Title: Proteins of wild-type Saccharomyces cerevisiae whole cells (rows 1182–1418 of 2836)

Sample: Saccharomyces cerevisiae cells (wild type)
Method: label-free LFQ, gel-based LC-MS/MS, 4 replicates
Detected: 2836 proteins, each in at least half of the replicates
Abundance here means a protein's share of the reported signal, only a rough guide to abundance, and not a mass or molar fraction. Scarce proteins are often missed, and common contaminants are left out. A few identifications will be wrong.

1182. GPH1 [P06738]	59 ppm
1183. IAH1 [P41734]	59 ppm
1184. CKI1 [P20485]	59 ppm
1185. YMR178W [Q03219]	59 ppm
1186. COY1 [P34237]	58 ppm
1187. MGM101 [P32787]	58 ppm
1188. AVL9 [Q12500]	58 ppm
1189. YPR127W [Q06494]	58 ppm
1190. ARD1 [P07347]	58 ppm
1191. YTA12 [P40341]	58 ppm
1192. BUD20 [Q08004]	58 ppm
1193. MSS51 [P32335]	58 ppm
1194. BPL1 [P48445]	58 ppm
1195. CCR4 [P31384]	58 ppm
1196. NIP7 [Q08962]	57 ppm
1197. PDS5 [Q04264]	57 ppm
1198. SNF1 [P06782]	57 ppm
1199. GET2 [P40056]	57 ppm
1200. AIM6 [Q07716]	57 ppm
1201. AGE2 [P40529]	57 ppm
1202. VPS45 [P38932]	57 ppm
1203. POL2 [P21951]	57 ppm
1204. NAB6 [Q03735]	57 ppm
1205. SER3 [P40054]	57 ppm
1206. YMR31 [P19955]	57 ppm
1207. AFG2 [P32794]	56 ppm
1208. AIM7 [Q12156]	56 ppm
1209. SMC3 [P47037]	56 ppm
1210. RPB10 [P22139]	56 ppm
1211. ABF1 [P14164]	56 ppm
1212. RIX7 [Q07844]	56 ppm
1213. YME1 [P32795]	56 ppm
1214. UTP9 [P38882]	56 ppm
1215. SPT15 [P13393]	56 ppm
1216. UTP7 [P40055]	56 ppm
1217. NDI1 [P32340]	55 ppm
1218. BNA5 [Q05979]	55 ppm
1219. EFM5 [P53200]	55 ppm
1220. PHO8 [P11491]	55 ppm
1221. MCM4 [P30665]	55 ppm
1222. VPS24 [P36095]	55 ppm
1223. GRX7 [P38068]	55 ppm
1224. PBP1 [P53297]	55 ppm
1225. MSC6 [Q08818]	55 ppm
1226. CPA1 [P07258]	54 ppm
1227. PAM16 [P42949]	54 ppm
1228. RHO3 [Q00245]	54 ppm
1229. TWF1 [P53250]	54 ppm
1230. BFR2 [Q06631]	54 ppm
1231. MRN1 [Q08925]	54 ppm
1232. ARO10 [Q06408]	54 ppm
1233. GEA2 [P39993]	54 ppm
1234. EMC2 [P47133]	53 ppm
1235. NOP15 [P53927]	53 ppm
1236. RRP43 [P25359]	53 ppm
1237. NET1 [P47035]	53 ppm
1238. SQT1 [P35184]	53 ppm
1239. RRD2 [Q12461]	53 ppm
1240. COQ5 [P49017]	53 ppm
1241. SGV1 [P23293]	53 ppm
1242. DDP1 [Q99321]	53 ppm
1243. RSA4 [P25382]	53 ppm
1244. DBP10 [Q12389]	53 ppm
1245. YJU3 [P28321]	53 ppm
1246. FUN30 [P31380]	53 ppm
1247. KKQ8 [P36004]	53 ppm, seen in 3 of 4
1248. DTD1 [Q07648]	53 ppm
1249. TYR1 [P20049]	53 ppm
1250. ROT2 [P38138]	52 ppm
1251. DPH2 [P32461]	52 ppm
1252. RPL13A [Q12690]	52 ppm
1253. RSM23 [Q01163]	52 ppm
1254. INM1 [P38710]	52 ppm
1255. TFS1 [P14306]	52 ppm
1256. BCP1 [Q06338]	52 ppm
1257. GTB1 [Q04924]	52 ppm
1258. TMA16 [Q08687]	52 ppm
1259. ELO3 [P40319]	52 ppm
1260. EFM1 [P38732]	52 ppm
1261. YML079W [Q03629]	52 ppm
1262. DIG1 [Q03063]	52 ppm
1263. RNA14 [P25298]	52 ppm
1264. NSG1 [P38837]	52 ppm
1265. PYK2 [P52489]	52 ppm
1266. UTP18 [P40362]	52 ppm
1267. ARH1 [P48360]	52 ppm
1268. UFD4 [P33202]	52 ppm
1269. OSH6 [Q02201]	52 ppm
1270. LSM4 [P40070]	51 ppm
1271. YIR035C [P40579]	51 ppm
1272. HIS6 [P40545]	51 ppm
1273. IES5 [P40060]	51 ppm
1274. FDC1 [Q03034]	51 ppm
1275. RER1 [P25560]	51 ppm
1276. FPR3 [P38911]	51 ppm
1277. NAB2 [P32505]	51 ppm
1278. NUP157 [P40064]	51 ppm
1279. UTP13 [Q05946]	51 ppm
1280. AKR1 [P39010]	51 ppm
1281. MGM1 [P32266]	51 ppm
1282. PAP1 [P29468]	50 ppm
1283. PLP2 [Q12017]	50 ppm
1284. UBR1 [P19812]	50 ppm
1285. EXG1 [P23776]	50 ppm
1286. TYW1 [Q08960]	50 ppm
1287. POM152 [P39685]	50 ppm
1288. PTC5 [Q12511]	50 ppm
1289. NOC3 [Q07896]	50 ppm
1290. DOG2/DOG1 [P38773]	50 ppm
1291. GDH2 [P33327]	50 ppm
1292. TRX3 [P25372]	50 ppm
1293. UBP12 [P39538]	49 ppm
1294. YET3 [Q07451]	49 ppm
1295. NBR9 [Q08954]	49 ppm
1296. TOP1 [P04786]	49 ppm
1297. SMD1 [Q02260]	49 ppm
1298. PET10 [P36139]	49 ppm
1299. ATP7 [P30902]	49 ppm
1300. APL4 [Q12028]	49 ppm
1301. UTP4 [Q06679]	49 ppm
1302. YMR074C [Q04773]	49 ppm
1303. TAE1 [P38340]	49 ppm
1304. TED1 [P40533]	49 ppm
1305. BRE1 [Q07457]	49 ppm
1306. RFC2 [P40348]	49 ppm
1307. LCB1 [P25045]	49 ppm
1308. AMS1 [P22855]	49 ppm
1309. CAB2 [P40506]	48 ppm
1310. LCP5 [P40079]	48 ppm
1311. APL6 [P46682]	48 ppm
1312. RAI1 [P53063]	48 ppm
1313. TDA10 [P42938]	48 ppm
1314. CLC1 [P17891]	48 ppm
1315. NOT3 [P06102]	48 ppm
1316. BGL2 [P15703]	48 ppm
1317. END3 [P39013]	48 ppm
1318. YVH1 [Q02256]	48 ppm
1319. YKE2 [P52553]	48 ppm
1320. PUF3 [Q07807]	48 ppm
1321. NOP53 [Q12080]	47 ppm
1322. ERP4 [Q12450]	47 ppm
1323. MED8 [P38304]	47 ppm
1324. SSF1 [P38789]	47 ppm
1325. FOL1 [P53848]	47 ppm
1326. GBP2 [P25555]	47 ppm
1327. EAP1 [P36041]	47 ppm
1328. PBR1 [P53878]	47 ppm
1329. PTC7 [P38797]	47 ppm
1330. MNN10 [P50108]	47 ppm
1331. DDR48 [P18899]	47 ppm
1332. RSC3 [Q06639]	47 ppm
1333. ENT5 [Q03769]	47 ppm
1334. SOL2 [P37262]	47 ppm
1335. VAN1 [P23642]	47 ppm
1336. RSM25 [P40496]	47 ppm
1337. PBY1 [P38254]	47 ppm
1338. YBR137W [P38276]	47 ppm
1339. MMS2 [P53152]	47 ppm
1340. RFS1 [P38234]	46 ppm
1341. RPB8 [P20436]	46 ppm
1342. SNU114 [P36048]	46 ppm
1343. SCD6 [P45978]	46 ppm
1344. CHD1 [P32657]	46 ppm
1345. ARP9 [Q05123]	46 ppm
1346. PRS2 [P38620]	46 ppm
1347. ERG2 [P32352]	46 ppm
1348. RSC4 [Q02206]	46 ppm
1349. DJP1 [P40564]	46 ppm
1350. PAM17 [P36147]	46 ppm
1351. AYR1 [P40471]	45 ppm
1352. SLX9 [P53251]	45 ppm
1353. SRP14 [P38985]	45 ppm
1354. SAP155 [P43612]	45 ppm
1355. YBL055C [P34220]	45 ppm
1356. URB1 [P34241]	45 ppm
1357. UTP25 [P40498]	45 ppm
1358. CMK1 [P27466]	45 ppm
1359. RKM4 [Q12504]	45 ppm
1360. TAN1 [P53072]	45 ppm
1361. STT3 [P39007]	45 ppm
1362. ISD11 [Q6Q560]	45 ppm
1363. PUF4 [P25339]	45 ppm
1364. LTP1 [P40347]	44 ppm
1365. CAF16 [P43569]	44 ppm
1366. YME2 [P32843]	44 ppm
1367. KEL1 [P38853]	44 ppm
1368. RDH54 [P38086]	44 ppm
1369. YLR118C [Q12354]	44 ppm
1370. CDC42 [P19073]	44 ppm
1371. LRO1 [P40345]	43 ppm
1372. NOT5 [Q12514]	43 ppm
1373. TRM7 [P38238]	43 ppm
1374. YSY6 [P38374]	43 ppm
1375. YLH47 [Q06493]	43 ppm
1376. SNF7 [P39929]	43 ppm
1377. CBF1 [P17106]	43 ppm
1378. MET18 [P40469]	43 ppm
1379. YGR111W [P53265]	43 ppm
1380. PHO86 [P46956]	43 ppm
1381. HMG2 [P12684]	43 ppm
1382. DBP3 [P20447]	43 ppm
1383. NOP9 [P47077]	43 ppm
1384. BNI1 [P41832]	43 ppm
1385. CYC8 [P14922]	43 ppm
1386. CEG1 [Q01159]	43 ppm
1387. PDR15 [Q04182]	43 ppm
1388. UTP5 [Q04177]	43 ppm
1389. TRA1 [P38811]	43 ppm
1390. EMC5 [P40540]	42 ppm
1391. TIM23 [P32897]	42 ppm
1392. UBP1 [P25037]	42 ppm
1393. RNQ1 [P25367]	42 ppm
1394. PNP1 [Q05788]	42 ppm
1395. MHP1 [P43638]	42 ppm
1396. VMA3 [P25515]	42 ppm
1397. RSC30/YHR054C [P38781]	42 ppm
1398. STE20 [Q03497]	42 ppm
1399. RPC34 [P32910]	42 ppm
1400. RFC5 [P38251]	42 ppm
1401. EXP1 [Q07541]	42 ppm
1402. GUT2 [P32191]	41 ppm
1403. GNP1 [P48813]	41 ppm
1404. DAP2 [P18962]	41 ppm
1405. NPL4 [P33755]	41 ppm
1406. NAT5 [Q08689]	41 ppm
1407. RSN1 [Q03516]	41 ppm
1408. RPL36A [P05745]	41 ppm
1409. RFC3 [P38629]	41 ppm
1410. REP1 [P03871]	41 ppm
1411. SBH2 [P52871]	41 ppm
1412. APL2 [P36000]	41 ppm
1413. ALG11 [P53954]	41 ppm
1414. TRM10 [Q12400]	41 ppm
1415. DUG2 [P38149]	41 ppm
1416. UME1 [Q03010]	41 ppm
1417. REI1 [P38344]	41 ppm
1418. EFR3 [Q03653]	41 ppm